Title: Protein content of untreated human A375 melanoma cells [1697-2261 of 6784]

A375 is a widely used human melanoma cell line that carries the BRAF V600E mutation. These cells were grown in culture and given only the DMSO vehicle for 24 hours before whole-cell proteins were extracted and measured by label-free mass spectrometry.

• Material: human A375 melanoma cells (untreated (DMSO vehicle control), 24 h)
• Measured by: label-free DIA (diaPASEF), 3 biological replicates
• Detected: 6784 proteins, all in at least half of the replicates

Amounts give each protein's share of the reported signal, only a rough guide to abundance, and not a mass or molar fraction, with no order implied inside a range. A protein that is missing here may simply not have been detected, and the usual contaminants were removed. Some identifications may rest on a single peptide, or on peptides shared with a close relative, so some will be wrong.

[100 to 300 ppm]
ACACA (Acetyl-CoA carboxylase 1); ACADVL (Very long-chain specific acyl-CoA dehydrogenase, mitochondrial); ACTR2 (Actin-related protein 2); AHCTF1 (Protein ELYS); ALDH7A1 (Alpha-aminoadipic semialdehyde dehydrogenase); ARPC2 (Actin-related protein 2/3 complex subunit 2); BCAT1 (Branched-chain-amino-acid aminotransferase, cytosolic); BLMH (Bleomycin hydrolase); CCDC144A (Coiled-coil domain-containing protein 144A); CCDC47 (PAT complex subunit CCDC47).
CCN2 (CCN family member 2); CCS (Copper chaperone for superoxide dismutase); CHCHD6 (MICOS complex subunit MIC25); CHORDC1 (Cysteine and histidine-rich domain-containing protein 1); CKS1B (Cyclin-dependent kinases regulatory subunit 1); COPB1 (Coatomer subunit beta); CRCP (DNA-directed RNA polymerase III subunit RPC9); DPM1 (Dolichol-phosphate mannosyltransferase subunit 1); EDF1 (Endothelial differentiation-related factor 1); FAM32A (Protein FAM32A).
FARSB (Phenylalanine--tRNA ligase beta subunit); FKBP1B (Peptidyl-prolyl cis-trans isomerase FKBP1B); FSAF1 (40S small subunit processome assembly factor 1); GADD45GIP1 (Large ribosomal subunit protein mL64); GIPC1 (PDZ domain-containing protein GIPC1); HAGH (Hydroxyacylglutathione hydrolase, mitochondrial); HM13 (Signal peptide peptidase); ITGA6 (Integrin alpha-6); JMJD1C (Probable JmjC domain-containing histone demethylation protein 2C); L1CAM (Neural cell adhesion molecule L1).
LGALS3 (Galectin-3); LMAN2 (Vesicular integral-membrane protein VIP36); LPP (Lipoma-preferred partner); MAP1A (Microtubule-associated protein 1A); MBD2 (Methyl-CpG-binding domain protein 2); MECP2 (Methyl-CpG-binding protein 2); METAP1 (Methionine aminopeptidase 1); MTHFD1L (Monofunctional C1-tetrahydrofolate synthase, mitochondrial); MYL6B (Myosin light chain 6B); NEDD4L (E3 ubiquitin-protein ligase NEDD4-like).
PDCD6IP (Programmed cell death 6-interacting protein); PLOD3 (Multifunctional procollagen lysine hydroxylase and glycosyltransferase LH3); POFUT1 (GDP-fucose protein O-fucosyltransferase 1); PPP2R1B (Serine/threonine-protein phosphatase 2A 65 kDa regulatory subunit A beta isoform); PSMB3 (Proteasome subunit beta type-3); PSMD5 (26S proteasome non-ATPase regulatory subunit 5); RAB13 (Ras-related protein Rab-13); RBFOX2 (RNA binding protein fox-1 homolog 2); RBM25 (RNA-binding protein 25); RHEB (GTP-binding protein Rheb).
RNF114 (E3 ubiquitin-protein ligase RNF114); ROCK1 (Rho-associated protein kinase 1); RTRAF (RNA transcription, translation and transport factor protein); SDF2L1 (Stromal cell-derived factor 2-like protein 1); SEC13 (Protein SEC13 homolog); SGF29 (SAGA-associated factor 29); STAT1 (Signal transducer and activator of transcription 1-alpha/beta); SUDS3 (Sin3 histone deacetylase corepressor complex component SDS3); TIMM8A (Mitochondrial import inner membrane translocase subunit Tim8 A); TMED9 (Transmembrane emp24 domain-containing protein 9).
TSC22D1 (TSC22 domain family protein 1); TYMS (Thymidylate synthase); UBQLN1 (Ubiquilin-1); URM1 (Ubiquitin-related modifier 1); USP14 (Ubiquitin carboxyl-terminal hydrolase 14); VPS25 (Vacuolar protein-sorting-associated protein 25); VPS35 (Vacuolar protein sorting-associated protein 35); YLPM1 (YLP motif-containing protein 1); ZCCHC17 (Zinc finger CCHC domain-containing protein 17); ZNF830 (Zinc finger protein 830).

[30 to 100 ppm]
ABCB10 (ATP-binding cassette sub-family B member 10, mitochondrial); ABCE1 (ATP-binding cassette sub-family E member 1); ACAA2 (3-ketoacyl-CoA thiolase, mitochondrial); ACAT2 (Acetyl-CoA acetyltransferase, cytosolic); ACBD3 (Golgi resident protein GCP60); ACSL1 (Long-chain-fatty-acid--CoA ligase 1); ACTL6A (Actin-like protein 6A); ACYP1 (Acylphosphatase-1); ADSL (Adenylosuccinate lyase); AFTPH (Aftiphilin); AGK (Acylglycerol kinase, mitochondrial); AIF1L (Allograft inflammatory factor 1-like).
AKR1B1 (Aldo-keto reductase family 1 member B1); ALKBH5 (RNA demethylase ALKBH5); ANKRD16 (Ankyrin repeat domain-containing protein 16); AP1B1 (AP-1 complex subunit beta-1); AP1G1 (AP-1 complex subunit gamma-1); AP1G2 (AP-1 complex subunit gamma-like 2); AP2B1 (AP-2 complex subunit beta); AP3S1 (AP-3 complex subunit sigma-1); APEH (Acylamino-acid-releasing enzyme); ARF5 (ADP-ribosylation factor 5); ARHGEF1 (Rho guanine nucleotide exchange factor 1); ARHGEF12 (Rho guanine nucleotide exchange factor 12).
ARL2 (ADP-ribosylation factor-like protein 2); ARL6IP1 (ADP-ribosylation factor-like protein 6-interacting protein 1); ARL6IP5 (PRA1 family protein 3); ARPIN (Arpin); ASIC2 (Acid-sensing ion channel 2); ASMTL (Probable bifunctional dTTP/UTP pyrophosphatase/methyltransferase protein); ATAD2 (ATPase family AAA domain-containing protein 2); ATAD3A (ATPase family AAA domain-containing protein 3A); ATF2 (Cyclic AMP-dependent transcription factor ATF-2); ATF7IP (Activating transcription factor 7-interacting protein 1); ATG3 (Ubiquitin-like-conjugating enzyme ATG3); ATP13A1 (Endoplasmic reticulum transmembrane helix translocase).
ATP6AP1 (V-type proton ATPase subunit S1); ATP6V1A (V-type proton ATPase catalytic subunit A); ATP6V1E1 (V-type proton ATPase subunit E 1); ATP6V1F (V-type proton ATPase subunit F); BAIAP2 (BAR/IMD domain-containing adapter protein 2); BCL9L (B-cell CLL/lymphoma 9-like protein); BID (BH3-interacting domain death agonist); BOP1 (Ribosome biogenesis protein BOP1); BORCS5 (BLOC-1-related complex subunit 5); BRD3 (Bromodomain-containing protein 3); BRIX1 (Ribosome biogenesis protein BRX1 homolog); BZW1 (eIF5-mimic protein 2).
C11orf68 (UPF0696 protein C11orf68); C5orf24 (UPF0461 protein C5orf24); C8orf33 (UPF0488 protein C8orf33); CADM1 (Cell adhesion molecule 1); CALCOCO2 (Calcium-binding and coiled-coil domain-containing protein 2); CANT1 (Soluble calcium-activated nucleotidase 1); CAPN2 (Calpain-2 catalytic subunit); CAT (Catalase); CC2D1A (Coiled-coil and C2 domain-containing protein 1A); CCAR2 (Cell cycle and apoptosis regulator protein 2); CCDC50 (Coiled-coil domain-containing protein 50); CCDC59 (Thyroid transcription factor 1-associated protein 26).
CCDC9B (Coiled-coil domain-containing protein 9B); CD320 (CD320 antigen); CD46 (Membrane cofactor protein); CD47 (Leukocyte surface antigen CD47); CD70 (CD70 antigen); CDKN2C (Cyclin-dependent kinase 4 inhibitor C); CEBPB (CCAAT/enhancer-binding protein beta); CEBPZ (CCAAT/enhancer-binding protein zeta); CENPQ (Centromere protein Q); CEPT1 (Choline/ethanolaminephosphotransferase 1); CERS2 (Ceramide synthase 2); CETN3 (Centrin-3).
CHCHD1 (Small ribosomal subunit protein mS37); CHCHD5 (Coiled-coil-helix-coiled-coil-helix domain-containing protein 5); CHD4 (Chromodomain-helicase-DNA-binding protein 4); CHDH (Choline dehydrogenase, mitochondrial); CHRAC1 (Chromatin accessibility complex protein 1); CISD2 (CDGSH iron-sulfur domain-containing protein 2); CKAP5 (Cytoskeleton-associated protein 5); CLIP1 (CAP-Gly domain-containing linker protein 1); CLPP (ATP-dependent Clp protease proteolytic subunit, mitochondrial); CLSPN (Claspin); CLUH (Clustered mitochondria protein homolog); CNDP2 (Cytosolic non-specific dipeptidase).
CNPY3 (Protein canopy homolog 3); COL4A1 (Collagen alpha-1(IV) chain); COPB2 (Coatomer subunit beta'); COPS2 (COP9 signalosome complex subunit 2); CPD (Carboxypeptidase D); CRTAP (Cartilage-associated protein); CRYZ (Quinone oxidoreductase); CSK (Tyrosine-protein kinase CSK); CSTB (Cystatin-B); CTBP2 (C-terminal-binding protein 2); CYB5R3 (NADH-cytochrome b5 reductase 3); DAB2 (Disabled homolog 2).
DAB2IP (Disabled homolog 2-interacting protein); DDX1 (ATP-dependent RNA helicase DDX1); DDX50 (ATP-dependent RNA helicase DDX50); DERPC (Decreased expression in renal and prostate cancer protein); DHX30 (ATP-dependent RNA helicase DHX30); DIABLO (Diablo IAP-binding mitochondrial protein); DIAPH1 (Protein diaphanous homolog 1); DIMT1 (Dimethyladenosine transferase); DLGAP5 (Disks large-associated protein 5); DMAP1 (DNA methyltransferase 1-associated protein 1); DNAJC21 (DnaJ homolog subfamily C member 21); DPF2 (Zinc finger protein ubi-d4).
DPP3 (Dipeptidyl peptidase 3); DPYSL3 (Dihydropyrimidinase-related protein 3); DTNBP1 (Dysbindin); DYNC1LI1 (Cytoplasmic dynein 1 light intermediate chain 1); DYNC1LI2 (Cytoplasmic dynein 1 light intermediate chain 2); ECH1 (Delta(3,5)-Delta(2,4)-dienoyl-CoA isomerase, mitochondrial); ECHS1 (Enoyl-CoA hydratase, mitochondrial); ECPAS (Proteasome adapter and scaffold protein ECM29); EDC4 (Enhancer of mRNA-decapping protein 4); EIF2B3 (Translation initiation factor eIF2B subunit gamma); EIF2B4 (Translation initiation factor eIF2B subunit delta); EIF4G2 (Eukaryotic translation initiation factor 4 gamma 2).
ELOA (Elongin-A); EMC1 (ER membrane protein complex subunit 1); ENG (Endoglin); EPS15 (Epidermal growth factor receptor substrate 15); ERLIN1 (Erlin-1); ESD (S-formylglutathione hydrolase); ESYT1 (Extended synaptotagmin-1); EXOSC3 (Exosome complex component RRP40); EXOSC9 (Exosome complex component RRP45); FAM133B (Protein FAM133B); FAM184A (Protein FAM184A); FAM76A (Protein FAM76A).
FAM98B (Protein FAM98B); FAT1 (Protocadherin Fat 1); GCC1 (GRIP and coiled-coil domain-containing protein 1); GCN1 (Stalled ribosome sensor GCN1); GET3 (ATPase GET3); GID8 (Glucose-induced degradation protein 8 homolog); GLOD4 (Glyoxalase domain-containing protein 4); GLYR1 (Cytokine-like nuclear factor N-PAC); GMPPB (Mannose-1-phosphate guanylyltransferase catalytic subunit beta); GNG10 (Guanine nucleotide-binding protein G(I)/G(S)/G(O) subunit gamma-10); GNPDA2 (Glucosamine-6-phosphate deaminase 2); GOLM1 (Golgi membrane protein 1).
GOT1 (Aspartate aminotransferase, cytoplasmic); GPATCH8 (G patch domain-containing protein 8); GPD2 (Glycerol-3-phosphate dehydrogenase, mitochondrial); GPRC5A (Retinoic acid-induced protein 3); GRWD1 (Glutamate-rich WD repeat-containing protein 1); GSS (Glutathione synthetase); GTF2I (General transcription factor II-I); GTPBP1 (GTP-binding protein 1); HACL1 (2-hydroxyacyl-CoA lyase 1); HAT1 (Histone acetyltransferase type B catalytic subunit); HAUS6 (HAUS augmin-like complex subunit 6); HAX1 (HCLS1-associated protein X-1).
HDAC1 (Histone deacetylase 1); HDDC2 (5'-deoxynucleotidase HDDC2); HEXB (Beta-hexosaminidase subunit beta); HK1 (Hexokinase-1); HK2 (Hexokinase-2); HMOX2 (Heme oxygenase 2); HNRNPUL1 (Heterogeneous nuclear ribonucleoprotein U-like protein 1); HSD17B12 (Very-long-chain 3-oxoacyl-CoA reductase); HSD17B4 (Peroxisomal multifunctional enzyme type 2); IFT172 (Intraflagellar transport protein 172 homolog); IGF2BP2 (Insulin-like growth factor 2 mRNA-binding protein 2); INIP (SOSS complex subunit C).
INO80E (INO80 complex subunit E); IPO4 (Importin-4); IRGQ (Immunity-related GTPase family Q protein); IRS2 (Insulin receptor substrate 2); ISCU (Iron-sulfur cluster assembly enzyme ISCU); ISY1 (Pre-mRNA-splicing factor ISY1 homolog); ITGAV (Integrin alpha-V); KDSR (3-ketodihydrosphingosine reductase); KIF13B (Kinesin-like protein KIF13B); KIF2A (Kinesin-like protein KIF2A); KIF4A (Chromosome-associated kinesin KIF4A); KIRREL1 (Kin of IRRE-like protein 1).
KLC2 (Kinesin light chain 2); KLHL7 (Kelch-like protein 7); KPNA6 (Importin subunit alpha-7); KPNA7 (Importin subunit alpha-8); L1TD1 (LINE-1 type transposase domain-containing protein 1); LAMB1 (Laminin subunit beta-1); LAMTOR1 (Ragulator complex protein LAMTOR1); LIG1 (DNA ligase 1); LIG3 (DNA ligase 3); LMCD1 (LIM and cysteine-rich domains protein 1); LTA4H (Leukotriene A-4 hydrolase); LYN (Tyrosine-protein kinase Lyn).
LYPLA1 (Acyl-protein thioesterase 1); LYPLA2 (Acyl-protein thioesterase 2); LYSMD1 (LysM and putative peptidoglycan-binding domain-containing protein 1); LYSMD2 (LysM and putative peptidoglycan-binding domain-containing protein 2); MAML1 (Mastermind-like protein 1); MAN1A2 (Mannosyl-oligosaccharide 1,2-alpha-mannosidase IB); MAN2B1 (Lysosomal alpha-mannosidase); MAP7D3 (MAP7 domain-containing protein 3); MARS1 (Methionine--tRNA ligase, cytoplasmic); MCTS1 (Malignant T-cell-amplified sequence 1); MEA1 (Male-enhanced antigen 1); MED21 (Mediator of RNA polymerase II transcription subunit 21).
MED4 (Mediator of RNA polymerase II transcription subunit 4); MGST2 (Microsomal glutathione S-transferase 2); MIA3 (Transport and Golgi organization protein 1 homolog); MICALL1 (MICAL-like protein 1); MMAB (Corrinoid adenosyltransferase MMAB); MORC3 (MORC family CW-type zinc finger protein 3); MRPL15 (Large ribosomal subunit protein uL15m); MRPL58 (Large ribosomal subunit protein mL62); MRPS18B (Small ribosomal subunit protein mS40); MRPS18C (Small ribosomal subunit protein bS18m); MSH6 (DNA mismatch repair protein Msh6); MT-CO2 (Cytochrome c oxidase subunit 2).
MTHFD2 (Bifunctional methylenetetrahydrofolate dehydrogenase/cyclohydrolase, mitochondrial); MTMR6 (Phosphatidylinositol-3,5-bisphosphate 3-phosphatase MTMR6); MTOR (Serine/threonine-protein kinase mTOR); MVP (Major vault protein); MYO1C (Unconventional myosin-Ic); NAA15 (N-alpha-acetyltransferase 15, NatA auxiliary subunit); NANS (N-acetylneuraminate-9-phosphate synthase); NBN (Nibrin); NCALD (Neurocalcin-delta); NCAPD2 (Condensin complex subunit 1); NCAPH (Condensin complex subunit 2); NCBP3 (Nuclear cap-binding protein subunit 3).
NCOR2 (Nuclear receptor corepressor 2); NCS1 (Neuronal calcium sensor 1); NDC80 (Kinetochore protein NDC80 homolog); NDRG1 (Protein NDRG1); NDUFA7 (NADH dehydrogenase [ubiquinone] 1 alpha subcomplex subunit 7); NDUFS1 (NADH-ubiquinone oxidoreductase 75 kDa subunit, mitochondrial); NDUFS4 (NADH dehydrogenase [ubiquinone] iron-sulfur protein 4, mitochondrial); NDUFV1 (NADH dehydrogenase [ubiquinone] flavoprotein 1, mitochondrial); NEDD8 (Ubiquitin-like protein NEDD8); NHSL1 (NHS-like protein 1); NIFK (MKI67 FHA domain-interacting nucleolar phosphoprotein); NIT2 (Omega-amidase NIT2).
NKAPD1 (Uncharacterized protein NKAPD1); NOL10 (Nucleolar protein 10); NOL8 (Nucleolar protein 8); NOP10 (H/ACA ribonucleoprotein complex subunit 3); NPEPPS (Puromycin-sensitive aminopeptidase); NPLOC4 (Nuclear protein localization protein 4 homolog); NPM3 (Nucleoplasmin-3); NSDHL (Sterol-4-alpha-carboxylate 3-dehydrogenase, decarboxylating); NSF (Vesicle-fusing ATPase); NSMCE2 (E3 SUMO-protein ligase NSE2); NSRP1 (Nuclear speckle splicing regulatory protein 1); NTPCR (Cancer-related nucleoside-triphosphatase).
NUDT4B (Diphosphoinositol polyphosphate phosphohydrolase NUDT4B); NUP205 (Nuclear pore complex protein Nup205); OSBPL9 (Oxysterol-binding protein-related protein 9); OSTC (Oligosaccharyltransferase complex subunit OSTC); OTUB1 (Ubiquitin thioesterase OTUB1); OTUD6B (Deubiquitinase OTUD6B); PACS1 (Phosphofurin acidic cluster sorting protein 1); PAPSS1 (Bifunctional 3'-phosphoadenosine 5'-phosphosulfate synthase 1); PBK (Lymphokine-activated killer T-cell-originated protein kinase); PBRM1 (Protein polybromo-1); PCID2 (PCI domain-containing protein 2); PCM1 (Pericentriolar material 1 protein).
PDCD6 (Programmed cell death protein 6); PDLIM3 (PDZ and LIM domain protein 3); PELO (Protein pelota homolog); PELP1 (Proline-, glutamic acid- and leucine-rich protein 1); PGAM5 (Serine/threonine-protein phosphatase PGAM5, mitochondrial); PGM1 (Phosphoglucomutase-1); PHACTR4 (Phosphatase and actin regulator 4); PHF3 (PHD finger protein 3); PHLDA1 (Pleckstrin homology-like domain family A member 1); PIGT (GPI-anchor transamidase component PIGT); PINX1 (PIN2/TERF1-interacting telomerase inhibitor 1); PLCH1 (1-phosphatidylinositol 4,5-bisphosphate phosphodiesterase eta-1).
PLD3 (5'-3' exonuclease PLD3); PLP2 (Proteolipid protein 2); PLPBP (Pyridoxal phosphate homeostasis protein); PLXNA1 (Plexin-A1); PMPCA (Mitochondrial-processing peptidase subunit alpha); PMVK (Phosphomevalonate kinase); PNISR (Arginine/serine-rich protein PNISR); PNO1 (RNA-binding protein PNO1); POLDIP2 (Polymerase delta-interacting protein 2); POLR1C (DNA-directed RNA polymerases I and III subunit RPAC1); POLR1F (DNA-directed RNA polymerase I subunit RPA43); POLR2A (DNA-directed RNA polymerase II subunit RPB1).
POLR2H (DNA-directed RNA polymerases I, II, and III subunit RPABC3); POLR2K (DNA-directed RNA polymerases I, II, and III subunit RPABC4); POMP (Proteasome maturation protein); PPAT (Amidophosphoribosyltransferase); PPFIBP1 (Liprin-beta-1); PPIL1 (Peptidyl-prolyl cis-trans isomerase-like 1); PPIL3 (Peptidyl-prolyl cis-trans isomerase-like 3); PPIP5K2 (Inositol hexakisphosphate and diphosphoinositol-pentakisphosphate kinase 2); PPOX (Protoporphyrinogen oxidase); PPP1CB (Serine/threonine-protein phosphatase PP1-beta catalytic subunit); PPP1R8 (Nuclear inhibitor of protein phosphatase 1); PPP1R9A (Neurabin-1).
PPP2R2A (Serine/threonine-protein phosphatase 2A 55 kDa regulatory subunit B alpha isoform); PPP5C (Serine/threonine-protein phosphatase 5); PPP6R3 (Serine/threonine-protein phosphatase 6 regulatory subunit 3); PPT1 (Palmitoyl-protein thioesterase 1); PRCC (Proline-rich protein PRCC); PRKAR1A (cAMP-dependent protein kinase type I-alpha regulatory subunit); PRMT1 (Protein arginine N-methyltransferase 1); PRPF31 (U4/U6 small nuclear ribonucleoprotein Prp31); PRPF4 (U4/U6 small nuclear ribonucleoprotein Prp4); PSMB7 (Proteasome subunit beta type-7); PSMC4 (26S proteasome regulatory subunit 6B); PSMD1 (26S proteasome non-ATPase regulatory subunit 1).
PSME4 (Proteasome activator complex subunit 4); PSPH (Phosphoserine phosphatase); PSRC1 (Proline/serine-rich coiled-coil protein 1); PTBP3 (Polypyrimidine tract-binding protein 3); PTPN1 (Tyrosine-protein phosphatase non-receptor type 1); PURB (Transcriptional regulator protein Pur-beta); PUS1 (Pseudouridylate synthase 1 homolog); PWP2 (Periodic tryptophan protein 2 homolog); QSOX2 (Sulfhydryl oxidase 2); RAB12 (Ras-related protein Rab-12); RAB18 (Ras-related protein Rab-18); RAB22A (Ras-related protein Rab-22A).
RAB5A (Ras-related protein Rab-5A); RAB6A (Ras-related protein Rab-6A); RABGGTA (Geranylgeranyl transferase type-2 subunit alpha); RAD18 (E3 ubiquitin-protein ligase RAD18); RAD51AP1 (RAD51-associated protein 1); RALA (Ras-related protein Ral-A); RANBP2 (E3 SUMO-protein ligase RanBP2); RASA1 (Ras GTPase-activating protein 1); RCOR3 (REST corepressor 3); RERE (Arginine-glutamic acid dipeptide repeats protein); RFC2 (Replication factor C subunit 2); RMDN1 (Regulator of microtubule dynamics protein 1).
RNF213 (E3 ubiquitin-protein ligase RNF213); RO60 (RNA-binding protein RO60); RPA2 (Replication protein A 32 kDa subunit); RPF2 (Ribosome production factor 2 homolog); RPRD2 (Regulation of nuclear pre-mRNA domain-containing protein 2); RPS19BP1 (Active regulator of SIRT1); RPS27L (Ribosomal protein eS27-like); RPS6KA3 (Ribosomal protein S6 kinase alpha-3); RRM1 (Ribonucleoside-diphosphate reductase large subunit); RRP1 (Ribosomal RNA processing protein 1 homolog A); RSF1 (Remodeling and spacing factor 1); RTCA (RNA 3'-terminal phosphate cyclase).
RTN3 (Reticulon-3); RWDD4 (RWD domain-containing protein 4); S100A1 (Protein S100-A1); SACM1L (Phosphatidylinositol-3-phosphatase SAC1); SAMD1 (Sterile alpha motif domain-containing protein 1); SAMM50 (Sorting and assembly machinery component 50 homolog); SAP18 (Histone deacetylase complex subunit SAP18); SAR1B (Small COPII coat GTPase SAR1B); SCARB2 (Lysosome membrane protein 2); SDCBP (Syntenin-1); SEC22B (Vesicle-trafficking protein SEC22b); SELENOF (Selenoprotein F).
SEPHS1 (Selenide, water dikinase 1); SEPTIN11 (Septin-11); SFT2D2 (Vesicle transport protein SFT2B); SGTB (Small glutamine-rich tetratricopeptide repeat-containing protein beta); SH3PXD2A (SH3 and PX domain-containing protein 2A); SKA3 (Spindle and kinetochore-associated protein 3); SKIC3 (Superkiller complex protein 3); SLC25A24 (Mitochondrial adenyl nucleotide antiporter SLC25A24); SLC2A3 (Solute carrier family 2, facilitated glucose transporter member 3); SLC7A1 (High affinity cationic amino acid transporter 1); SLX9 (Ribosome biogenesis protein SLX9 homolog); SMARCA5 (SWI/SNF-related matrix-associated actin-dependent regulator of chromatin subfamily A member 5).
SMARCD1 (SWI/SNF-related matrix-associated actin-dependent regulator of chromatin subfamily D member 1); SNRNP40 (U5 small nuclear ribonucleoprotein 40 kDa protein); SNX5 (Sorting nexin-5); SORBS2 (Sorbin and SH3 domain-containing protein 2); SPAG9 (C-Jun-amino-terminal kinase-interacting protein 4); SPATS2 (Spermatogenesis-associated serine-rich protein 2); SPIN1 (Spindlin-1); SPINDOC (Spindlin interactor and repressor of chromatin-binding protein); SPR (Sepiapterin reductase); SPRY4 (Protein sprouty homolog 4); SPTY2D1 (Protein SPT2 homolog); SRC (Proto-oncogene tyrosine-protein kinase Src).
SRPRA (Signal recognition particle receptor subunit alpha); SS18 (Protein SSXT); SSNA1 (Microtubule nucleation factor SSNA1); STAM (Signal transducing adapter molecule 1); STAU2 (Double-stranded RNA-binding protein Staufen homolog 2); STK3 (Serine/threonine-protein kinase 3); STXBP3 (Syntaxin-binding protein 3); SUB1 (Activated RNA polymerase II transcriptional coactivator p15); SUCLG2 (Succinate--CoA ligase [GDP-forming] subunit beta, mitochondrial); SUMF2 (Inactive C-alpha-formylglycine-generating enzyme 2); SUMO1 (Small ubiquitin-related modifier 1); SUPT5H (Transcription elongation factor SPT5).
SUPT6H (Transcription elongation factor SPT6); SYF2 (Pre-mRNA-splicing factor SYF2); SYNM (Synemin); SZRD1 (SUZ RNA-binding domain-containing); TAF12 (Transcription initiation factor TFIID subunit 12); TAF8 (Transcription initiation factor TFIID subunit 8); TAF9 (Transcription initiation factor TFIID subunit 9); TBC1D15 (TBC1 domain family member 15); TBCE (Tubulin-specific chaperone E); TCEAL4 (Transcription elongation factor A protein-like 4); TCF7L2 (Transcription factor 7-like 2); TERF2IP (Telomeric repeat-binding factor 2-interacting protein 1).
TES (Testin); TEX10 (Testis-expressed protein 10); TGM2 (Protein-glutamine gamma-glutamyltransferase 2); THEM4 (Acyl-coenzyme A thioesterase THEM4); THOC2 (THO complex subunit 2); THOC7 (THO complex subunit 7); THYN1 (Thymocyte nuclear protein 1); TIMM10B (Mitochondrial import inner membrane translocase subunit Tim10 B); TIMM44 (Mitochondrial import inner membrane translocase subunit TIM44); TIMM8B (Mitochondrial import inner membrane translocase subunit Tim8 B); TJAP1 (Tight junction-associated protein 1); TMED4 (Transmembrane emp24 domain-containing protein 4).
TMED7 (Transmembrane emp24 domain-containing protein 7); TMF1 (TATA element modulatory factor); TMPPE (Transmembrane protein with metallophosphoesterase domain); TMX4 (Thioredoxin-related transmembrane protein 4); TNIP1 (TNFAIP3-interacting protein 1); TOM1L2 (TOM1-like protein 2); TOMM22 (Mitochondrial import receptor subunit TOM22 homolog); TOR1B (Torsin-1B); TP53I3 (Quinone oxidoreductase PIG3); TP53RK (EKC/KEOPS complex subunit TP53RK); TRAPPC3 (Trafficking protein particle complex subunit 3); TRIM9 (E3 ubiquitin-protein ligase TRIM9).
TRMT10C (tRNA methyltransferase 10 homolog C); TSFM (Elongation factor Ts, mitochondrial); TTF1 (Transcription termination factor 1); TTK (Dual specificity protein kinase TTK); TTLL12 (Tubulin--tyrosine ligase-like protein 12); TUBG1 (Tubulin gamma-1 chain); TWF1 (Twinfilin-1); UBA5 (Ubiquitin-like modifier-activating enzyme 5); UBE2H (Ubiquitin-conjugating enzyme E2 H); UBE2Q1 (Ubiquitin-conjugating enzyme E2 Q1); UBE2S (Ubiquitin-conjugating enzyme E2 S); UBE4A (Ubiquitin conjugation factor E4 A).
UBR4 (E3 ubiquitin-protein ligase UBR4); UBR7 (Putative E3 ubiquitin-protein ligase UBR7); UCHL5 (Ubiquitin carboxyl-terminal hydrolase isozyme L5); UHRF1 (E3 ubiquitin-protein ligase UHRF1); UNC45A (Protein unc-45 homolog A); UPF1 (Regulator of nonsense transcripts 1); UQCRC1 (Cytochrome b-c1 complex subunit 1, mitochondrial); UQCRC2 (Cytochrome b-c1 complex subunit 2, mitochondrial); UQCRH (Cytochrome b-c1 complex subunit 6, mitochondrial); UQCRQ (Cytochrome b-c1 complex subunit 8); USO1 (General vesicular transport factor p115); USP11 (Ubiquitin carboxyl-terminal hydrolase 11).
USP15 (Ubiquitin carboxyl-terminal hydrolase 15); USP33 (Ubiquitin carboxyl-terminal hydrolase 33); USP7 (Ubiquitin carboxyl-terminal hydrolase 7); UTP15 (U3 small nucleolar RNA-associated protein 15 homolog); UTP18 (U3 small nucleolar RNA-associated protein 18 homolog); UTP20 (Small subunit processome component 20 homolog); UTP23 (rRNA-processing protein UTP23 homolog); UTP6 (U3 small nucleolar RNA-associated protein 6 homolog); VAMP7 (Vesicle-associated membrane protein 7); VPS13C (Intermembrane lipid transfer protein VPS13C); VPS16 (Vacuolar protein sorting-associated protein 16 homolog); VPS26A (Vacuolar protein sorting-associated protein 26A).
VPS4B (Vacuolar protein sorting-associated protein 4B); VTA1 (Vacuolar protein sorting-associated protein VTA1 homolog); WASF2 (Actin-binding protein WASF2); WASH4P (Putative WAS protein family homolog 4); WBP4 (WW domain-binding protein 4); WDR18 (WD repeat-containing protein 18); WDR3 (WD repeat-containing protein 3); WDR36 (WD repeat-containing protein 36); WDR70 (WD repeat-containing protein 70); WDR74 (WD repeat-containing protein 74); WNK3 (Serine/threonine-protein kinase WNK3); XPOT (Exportin-T).
XRCC4 (DNA repair protein XRCC4); YRDC (Threonylcarbamoyl-AMP synthase); YTHDF3 (YTH domain-containing family protein 3); ZBTB21 (Zinc finger and BTB domain-containing protein 21); ZBTB38 (Zinc finger and BTB domain-containing protein 38); ZEB2 (Zinc finger E-box-binding homeobox 2); ZFYVE19 (Abscission/NoCut checkpoint regulator); ZNF217 (Zinc finger protein 217); ZNF24 (Zinc finger protein 24); ZNF316 (Zinc finger protein 316); ZNF598 (E3 ubiquitin-protein ligase ZNF598); ZNF768 (Zinc finger protein 768).
ZRANB3 (DNA annealing helicase and endonuclease ZRANB3); ZSWIM8 (Zinc finger SWIM domain-containing protein 8); ZWINT (Outer kinetochore KNL1 complex subunit ZWINT).